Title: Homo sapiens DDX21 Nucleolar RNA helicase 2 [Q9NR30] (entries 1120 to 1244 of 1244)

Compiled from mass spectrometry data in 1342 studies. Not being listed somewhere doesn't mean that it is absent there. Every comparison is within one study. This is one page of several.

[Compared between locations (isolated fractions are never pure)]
fibroblasts vs iPSCs [Homo sapiens]: 2.6× lower (n=3)
foreskin fibroblasts vs H9 embryonic stem cells [Homo sapiens]: 2.1× lower (n=3)
foreskin fibroblasts vs HS980 embryonic stem cells [Homo sapiens]: 2.2× lower (n=3)
nuclear vs cytoplasmic fraction, mock-infected [Homo sapiens foreskin fibroblasts]: 120× higher (n=3)
plasma membrane vs whole cell lysate [Homo sapiens HEK293 cells]: 11× lower (n=3)
nuclear fraction vs cytoplasmic fraction [Homo sapiens HEK293F cells]: 12× higher (n=4)
microsomes vs cell lysate [human HEK293T cells expressing cleavable epitope-tagged REEP5]: 3.1× higher (n=3)
microsomes vs cell lysate [human HEK293T cells expressing cleavable epitope-tagged SEC61b]: 3.5× higher (n=3)
hepatic stellate cells vs hepatocytes [Homo sapiens]: 2.7× higher (n=3)
HepG2 cells vs PH5CH hepatocytes [Homo sapiens]: 1.5× lower (n=3)
Huh-7 Lunet hepatoma cells vs HEK293 cells [Homo sapiens]: 1.7× lower (n=4)
HUVECs vs iPSCs [Homo sapiens]: 4.7× lower (n=3)
neurites vs somata, wild-type ZNF804A [Homo sapiens iPSC-derived cortical neurons]: 4.3× lower (n=5)
KURAMOCHI vs OVSAHO cells [Homo sapiens]: 4.2× lower (n=6)
KURAMOCHI vs NIHOVCAR3 cells [Homo sapiens]: 4.6× lower (n=6)
KURAMOCHI vs CAOV3 cells [Homo sapiens]: 3× lower (n=6)
CD44-negative GLAST-negative oligodendrocyte-like cells vs CD44-positive GLAST-positive astrocyte-like cells [sorted cells of the IDH1-mutant astrocytoma-derived line LGG275 after growth factor withdrawal]: 1.7× higher (n=3)
liver sinusoidal endothelial cells vs hepatocytes [Homo sapiens]: 5.1× higher (n=3)
low-density vs normal-density neutrophils, both from G-CSF-treated donors [Homo sapiens]: 9.5× higher (n=6)
MCF-7 vs HEK293 cells [Homo sapiens]: 2.6× lower (n=3)
MoVes vs small EVs [extracellular vesicles from human MDA-MB-231 breast cancer cells]: 5.3× lower (n=3)
nucleus vs whole cell input [human neural stem cells]: 2.3× higher (n=4)
nucleus vs cytosol [human neural stem cells]: 2.2× higher (n=4)
hSYN1::dTomato+ neurons vs SOX2::EGFP+ progenitors at day 40 [Homo sapiens]: 1.3× lower (n=3)
stroma vs tumor epithelium [Homo sapiens]: 4.4× lower (n=15)
PC3 vs 22RV1 cells, both vehicle controls in full medium [Homo sapiens]: 2.3× higher (n=2)
subacromial bursa vs supraspinatus tendon [Homo sapiens]: 1.6× higher (n=7)
small extracellular vesicles vs cell lysate [human SW480 colorectal cancer cells]: quantified only in SW480 lysate (n=3)
small membrane-bound remnants vs cell lysate [human SW480 colorectal cancer cells]: 44× lower (n=3)
small membrane-bound remnants vs cell lysate [human SW620 colorectal cancer cells]: 47× lower (n=3)
fibroblast-like synoviocytes vs mesenchymal stromal cells [Homo sapiens]: 2.4× lower (n=5)
whole adipose tissue vs stromal vascular fraction [Homo sapiens]: 3.1× higher (n=7)

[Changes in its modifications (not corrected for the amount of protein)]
K110 acetylation (Q9NR30): MS-275 (3 µM, 24 h) vs untreated [human HAP1 cells]: 1.7× higher (n=3)
K110 acetylation (Q9NR30): HDAC3 knockout with catalytically inactive HDAC3 vs wild type [human HAP1 cells]: 1.5× higher (n=3)
K286 acetylation (Q9NR30): HDAC3 knockout with catalytically inactive HDAC3 vs wild type [human HAP1 cells]: 1.4× higher (n=3)
K387 acetylation (Q9NR30): HDAC3 knockout with catalytically inactive HDAC3 vs wild type [human HAP1 cells]: 1.4× higher (n=3)
K600 acetylation (Q9NR30): HDAC3 knockout with catalytically inactive HDAC3 vs wild type [human HAP1 cells]: 1.3× higher (n=3)
K658 acetylation (Q9NR30): HDAC3 knockout with catalytically inactive HDAC3 vs wild type [human HAP1 cells]: 1.4× higher (n=3)
K668 acetylation (Q9NR30): HDAC3 knockout with catalytically inactive HDAC3 vs wild type [human HAP1 cells]: 1.7× higher (n=3)
S121 phosphorylation (Q9NR30): orthochromatic stage vs polychromatophilic stage [FACS-sorted erythroid cells from in vitro differentiation of human CD34+ hematopoietic stem and progenitor cells]: 2.5× lower (n=4)
S121 phosphorylation (Q9NR30): MRTX1257 (72 h) vs DMSO [human NCI-H358 lung cancer cells]: 1.8× lower (n=4)
S121 phosphorylation (Q9NR30): cardiac progenitor cell EVs (30 min) vs PBS [human HMEC-1 microvascular endothelial cells]: 1.7× higher (n=3)
S121 phosphorylation (Q9NR30): calcium ionophore-derived EVs (30 min) vs PBS [human HMEC-1 microvascular endothelial cells]: 1.9× higher (n=3)
S121 phosphorylation (Q9NR30): overnight delay vs direct processing, both snap-frozen [mononuclear cells from acute myeloid leukemia patient blood, snap-frozen]: 2.9× lower (n=2)
S121 phosphorylation (Q9NR30): MRTX1257 (24 h) vs DMSO [human MIA PaCa-2 pancreatic cancer cells]: 1.5× lower (n=4)
S121 phosphorylation (Q9NR30): DYRK1A(WT)-SFB overexpression vs parental [human RPE-1 retinal pigment epithelial cells]: 1.3× higher (n=4)
S121 phosphorylation (Q9NR30): kinase-dead DYRK1A(K188R)-SFB vs wild-type DYRK1A-SFB overexpression [human RPE-1 retinal pigment epithelial cells]: 1.4× lower (n=4)
S121 phosphorylation (Q9NR30): 2 µM rosiglitazone vs solvent control [differentiated human SGBS adipocytes at day 12]: 3.6× lower (n=4)
S121 phosphorylation (Q9NR30): 4 days vs 0 min of differentiation [human pluripotent stem cells differentiating into cerebral organoids]: 1.6× lower (n=4)
S121 phosphorylation (Q9NR30): 8 days vs 0 min of differentiation [human pluripotent stem cells differentiating into cerebral organoids]: 2.3× lower (n=4)
S121 phosphorylation (Q9NR30): MRTX1257 (24 h) vs DMSO [human SW837 colorectal cancer cells]: 1.5× lower (n=4)
S121 phosphorylation (Q9NR30): MRTX1257 (72 h) vs DMSO [human SW837 colorectal cancer cells]: 2× lower (n=4)
S121 phosphorylation (Q9NR30): 10 µM L41 (72 h) vs untreated [human U251 glioblastoma cells]: 1.6× lower (n=4)
S121 phosphorylation (Q9NR30): ETC-159 (56 h) vs vehicle [orthotopic xenograft tumours of human HPAF-II pancreatic cancer cells in NSG mice]: 1.9× lower (n=5)
S13 phosphorylation (Q9NR30): cisplatin for 24 h vs untreated, V5 control cells [human OVCAR5 ovarian cancer cells]: 2.2× lower (n=4)
S13 phosphorylation (Q9NR30): USP7 inhibitor (4 h) vs untreated [human retinal pigment epithelial cells]: 1.5× higher (n=2)
S13 phosphorylation (Q9NR30): DYRK1B-SFB overexpression (doxycycline, 36 h) vs DYRK1B control line [human RPE1 epithelial cells]: 1.8× lower (n=2)
S13 phosphorylation (Q9NR30): DYRK1A(WT)-SFB overexpression vs parental [human RPE-1 retinal pigment epithelial cells]: 1.5× higher (n=4)
S13 phosphorylation (Q9NR30): kinase-dead DYRK1A(K188R)-SFB vs wild-type DYRK1A-SFB overexpression [human RPE-1 retinal pigment epithelial cells]: 1.5× lower (n=4)
S13 phosphorylation (Q9NR30): 4 days vs 0 min of differentiation [human pluripotent stem cells differentiating into cerebral organoids]: 1.6× lower (n=4)
S13 phosphorylation (Q9NR30): 8 days vs 0 min of differentiation [human pluripotent stem cells differentiating into cerebral organoids]: 2.1× lower (n=4)
S168 phosphorylation (Q9NR30): overnight delay vs direct processing, both snap-frozen [mononuclear cells from acute myeloid leukemia patient blood, snap-frozen]: 3.9× lower (n=2)
S168 phosphorylation (Q9NR30): DYRK1B-SFB overexpression (doxycycline, 36 h) vs DYRK1B control line [human RPE1 epithelial cells]: 1.9× lower (n=2)
S168 phosphorylation (Q9NR30): 10 µM L41 (72 h) vs untreated [human U251 glioblastoma cells]: 2.5× lower (n=4)
S171 phosphorylation (Q9NR30): overnight delay vs direct processing, both snap-frozen [mononuclear cells from acute myeloid leukemia patient blood, snap-frozen]: 2.7× lower (n=2)
S173 phosphorylation (Q9NR30): overnight delay vs direct processing, both snap-frozen [mononuclear cells from acute myeloid leukemia patient blood, snap-frozen]: 2× lower (n=2)
S173 phosphorylation (Q9NR30): FGF4 (1 h) vs untreated [human MCF-7 breast cancer cells]: 1.7× lower (n=3)
S173 phosphorylation (Q9NR30): DYRK1B-SFB overexpression (doxycycline, 36 h) vs DYRK1B control line [human RPE1 epithelial cells]: 1.9× lower (n=2)
S173 phosphorylation (Q9NR30): 10 µM L41 (72 h) vs untreated [human U251 glioblastoma cells]: 1.9× lower (n=4)
S567 phosphorylation (Q9NR30): vvDD-IL2 vaccinia virus infection vs mock [human PANC-1 pancreatic carcinoma cells]: 1.4× lower (n=4)
S567 phosphorylation (Q9NR30): copanlisib plus subasumstat (24 h) vs vehicle control (24 h) [human pancreatic ductal adenocarcinoma cells]: 1.9× lower (n=3)
S65 phosphorylation (Q9NR30): copanlisib (24 h) vs vehicle control (24 h) [human pancreatic ductal adenocarcinoma cells]: 2.4× lower (n=3)
S65 phosphorylation (Q9NR30): copanlisib plus subasumstat (24 h) vs vehicle control (24 h) [human pancreatic ductal adenocarcinoma cells]: 2.1× lower (n=3)
S7 phosphorylation (Q9NR30): LB-100 (4 µM, 12 h) vs untreated [human SW-480 colorectal adenocarcinoma cells]: quantified only in LB-100 (n=4)
S71 phosphorylation (Q9NR30): HBSS starvation (1 h) vs fed DMEM [human A549 cells]: 1.8× lower (n=6)
S71 phosphorylation (Q9NR30): RICTOR shRNA vs scrambled shRNA, both not irradiated [human ACHN kidney cancer cells with RICTOR shRNA vs human ACHN kidney cancer cells with scrambled shRNA]: 1.6× higher (n=4)
S71 phosphorylation (Q9NR30): MitoQ vs untreated [human BE(2)-C MYCN-amplified neuroblastoma cells]: 6.1× lower (n=3)
S71 phosphorylation (Q9NR30): MitoQ plus DPI vs untreated [human BE(2)-C MYCN-amplified neuroblastoma cells]: 6.7× lower (n=3)
S71 phosphorylation (Q9NR30): MRTX1257 (24 h) vs DMSO [human NCI-H358 lung cancer cells]: 2.5× lower (n=4)
S71 phosphorylation (Q9NR30): Salmonella infection (30 min) vs uninfected [human HCT116 cells]: 1.6× lower (n=3)
S71 phosphorylation (Q9NR30): Salmonella infection (2 h) vs uninfected [human HCT116 cells]: 1.7× lower (n=3)
S71 phosphorylation (Q9NR30): MRTX1257 (24 h) vs DMSO [human MIA PaCa-2 pancreatic cancer cells]: 3.5× lower (n=4)
S71 phosphorylation (Q9NR30): 18 nM carfilzomib (24 h) vs DMSO [human MM.1S multiple myeloma cells]: 5.3× lower (n=3)
S71 phosphorylation (Q9NR30): cisplatin for 24 h vs untreated, V5-CT45 cells [human OVCAR5 ovarian cancer cells]: 1.9× lower (n=4)
S71 phosphorylation (Q9NR30): vvDD-IL2 vaccinia virus infection vs mock [human PANC-1 pancreatic carcinoma cells]: 1.5× lower (n=4)
S71 phosphorylation (Q9NR30): copanlisib (24 h) vs vehicle control (24 h) [human pancreatic ductal adenocarcinoma cells]: 3× lower (n=3)
S71 phosphorylation (Q9NR30): copanlisib plus subasumstat (24 h) vs vehicle control (24 h) [human pancreatic ductal adenocarcinoma cells]: 2.7× lower (n=3)
S71 phosphorylation (Q9NR30): USP7 inhibitor (2 h) vs untreated [human retinal pigment epithelial cells]: 1.5× lower (n=3)
S71 phosphorylation (Q9NR30): USP7 inhibitor (4 h) vs untreated [human retinal pigment epithelial cells]: 1.8× lower (n=2)
S71 phosphorylation (Q9NR30): okadaic acid vs untreated [human retinal pigment epithelial cells]: 1.7× lower (n=3)
S71 phosphorylation (Q9NR30): DYRK1B-SFB overexpression (doxycycline, 36 h) vs DYRK1B control line [human RPE1 epithelial cells]: 2.4× lower (n=2)
S71 phosphorylation (Q9NR30): DYRK1A(WT)-SFB overexpression vs parental [human RPE-1 retinal pigment epithelial cells]: 1.8× lower (n=4)
S71 phosphorylation (Q9NR30): kinase-dead DYRK1A(K188R)-SFB vs wild-type DYRK1A-SFB overexpression [human RPE-1 retinal pigment epithelial cells]: 2× higher (n=4)
S71 phosphorylation (Q9NR30): 1 day vs 0 min of differentiation [human pluripotent stem cells differentiating into cerebral organoids]: 1.4× lower (n=4)
S71 phosphorylation (Q9NR30): 4 days vs 0 min of differentiation [human pluripotent stem cells differentiating into cerebral organoids]: 2.5× lower (n=4)
S71 phosphorylation (Q9NR30): 8 days vs 0 min of differentiation [human pluripotent stem cells differentiating into cerebral organoids]: 3.1× lower (n=4)
S71 phosphorylation (Q9NR30): MRTX1257 (24 h) vs DMSO [human SW837 colorectal cancer cells]: 2.2× lower (n=4)
S71 phosphorylation (Q9NR30): MRTX1257 (72 h) vs DMSO [human SW837 colorectal cancer cells]: 1.8× lower (n=4)
S751 phosphorylation (Q9NR30): MRTX1257 (24 h) vs DMSO [human NCI-H358 lung cancer cells]: 1.7× lower (n=4)
S751 phosphorylation (Q9NR30): activation for 18 h vs unstimulated [human Jurkat T cells]: 81× lower (n=3)
S751 phosphorylation (Q9NR30): MRTX1257 (24 h) vs DMSO [human MIA PaCa-2 pancreatic cancer cells]: 1.7× lower (n=4)
S751 phosphorylation (Q9NR30): MRTX1257 (72 h) vs DMSO [human SW837 colorectal cancer cells]: 1.5× lower (n=4)
S89 phosphorylation (Q9NR30): hypoxia and glucose deprivation vs normoxia and glucose-replete [human 5637 bladder cancer cells]: 2.5× lower (n=3)
S89 phosphorylation (Q9NR30): 10% serum (10 min) vs untreated [human DLD-1 cells]: 1.6× lower (n=4)
S89 phosphorylation (Q9NR30): calcium ionophore-derived EVs (30 min) vs PBS [human HMEC-1 microvascular endothelial cells]: 1.7× higher (n=3)
S89 phosphorylation (Q9NR30): MRTX1257 (24 h) vs DMSO [human MIA PaCa-2 pancreatic cancer cells]: 1.8× lower (n=4)
S89 phosphorylation (Q9NR30): cisplatin for 24 h vs untreated, V5-CT45 cells [human OVCAR5 ovarian cancer cells]: 1.8× lower (n=4)
S89 phosphorylation (Q9NR30): USP7 inhibitor (2 h) vs untreated [human retinal pigment epithelial cells]: 1.3× lower (n=3)
S89 phosphorylation (Q9NR30): USP7 inhibitor (4 h) vs untreated [human retinal pigment epithelial cells]: 1.4× lower (n=2)
S89 phosphorylation (Q9NR30): okadaic acid vs untreated [human retinal pigment epithelial cells]: 1.4× lower (n=3)
S89 phosphorylation (Q9NR30): DYRK1B-SFB overexpression (doxycycline, 36 h) vs DYRK1B control line [human RPE1 epithelial cells]: 2.1× lower (n=2)
S89 phosphorylation (Q9NR30): DYRK1A(WT)-SFB overexpression vs parental [human RPE-1 retinal pigment epithelial cells]: 1.7× lower (n=4)
S89 phosphorylation (Q9NR30): kinase-dead DYRK1A(K188R)-SFB vs wild-type DYRK1A-SFB overexpression [human RPE-1 retinal pigment epithelial cells]: 2.1× higher (n=4)
S89 phosphorylation (Q9NR30): differentiated adipocytes (solvent) vs preadipocytes [differentiated human SGBS adipocytes at day 12 vs human SGBS preadipocytes]: quantified only in preadipocytes (n=4)
S89 phosphorylation (Q9NR30): 4 days vs 0 min of differentiation [human pluripotent stem cells differentiating into cerebral organoids]: 1.9× lower (n=4)
S89 phosphorylation (Q9NR30): 8 days vs 0 min of differentiation [human pluripotent stem cells differentiating into cerebral organoids]: 3.2× lower (n=4)
S89 phosphorylation (Q9NR30): MRTX1257 (24 h) vs DMSO [human SW837 colorectal cancer cells]: 1.7× lower (n=4)
S89 phosphorylation (Q9NR30): MRTX1257 (72 h) vs DMSO [human SW837 colorectal cancer cells]: 2.3× lower (n=4)
S89 phosphorylation (Q9NR30): 10 µM L41 (72 h) vs untreated [human U251 glioblastoma cells]: 1.6× lower (n=4)
S89 phosphorylation (Q9NR30): 10 µM ALGERNON (72 h) vs untreated [human U251 glioblastoma cells]: 1.7× higher (n=4)
S89 phosphorylation (Q9NR30): ETC-159 (56 h) vs vehicle [orthotopic xenograft tumours of human HPAF-II pancreatic cancer cells in NSG mice]: 3× lower (n=5)
T15 phosphorylation (Q9NR30): USP7 inhibitor (2 h) vs untreated [human retinal pigment epithelial cells]: 1.3× higher (n=3)
T15 phosphorylation (Q9NR30): USP7 inhibitor (4 h) vs untreated [human retinal pigment epithelial cells]: 1.8× higher (n=2)
T15 phosphorylation (Q9NR30): 4 days vs 0 min of differentiation [human pluripotent stem cells differentiating into cerebral organoids]: 1.6× lower (n=4)
T15 phosphorylation (Q9NR30): 8 days vs 0 min of differentiation [human pluripotent stem cells differentiating into cerebral organoids]: 2.5× lower (n=4)